Caenorhabditis elegans CELE_F55G11.4 CUB-like domain-containing protein [G5EC22]

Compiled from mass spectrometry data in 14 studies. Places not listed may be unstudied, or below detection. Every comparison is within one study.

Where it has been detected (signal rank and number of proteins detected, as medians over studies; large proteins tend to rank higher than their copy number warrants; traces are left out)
- adult worm | no. 670 of 1900 (1 study)
- whole animal | no. 1500 of 4100 (2 studies, 1500 to 1600)
- intestine | no. 1000 of 1800 (1 study)
- larva | no. 1400 of 3300 (1 study)
- whole body | no. 2700 of 5100 (3 studies, 2000 to 2700)
- young adult | no. 3000 of 4900 (1 study)
- whole organism | no. 2900 of 4500 (3 studies, 2500 to 2900)

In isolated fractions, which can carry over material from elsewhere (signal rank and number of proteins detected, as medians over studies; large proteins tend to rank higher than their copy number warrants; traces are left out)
- whole-animal lysate, soluble fraction | no. 1200 of 4000 (1 study)

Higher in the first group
- UV-B (60 mJ/cm2, 6 h) vs mock treatment [whole L1 larvae of Caenorhabditis elegans (wild type N2)]: 3.6× (n=5)
- UV-B (60 mJ/cm2, 6 h) vs mock treatment [whole L1 larvae of Caenorhabditis elegans lin-52(n771) mutants]: 4.4× (n=5)
- day 5 vs day 1 of adulthood, wild type [whole adult C. elegans worms]: 8.5× (n=4)
- day 15 vs day 1 of adulthood, wild type [whole adult C. elegans worms]: 3.7× (n=4)
- tif-1A RNAi vs control RNAi at adult day 12 [whole adult Caenorhabditis elegans worms fed E. coli HT115]: 1.6× (n=5)
- adult day 12 vs adult day 2, both control RNAi [whole adult Caenorhabditis elegans worms fed E. coli HT115]: 3.5× (n=5)

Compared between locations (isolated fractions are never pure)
- gonad vs intestine, tissue pooled from five worms [Caenorhabditis elegans]: quantified only in intestine, 5 worms (n=4)
- gonad vs intestine [Caenorhabditis elegans]: quantified only in intestine (n=3)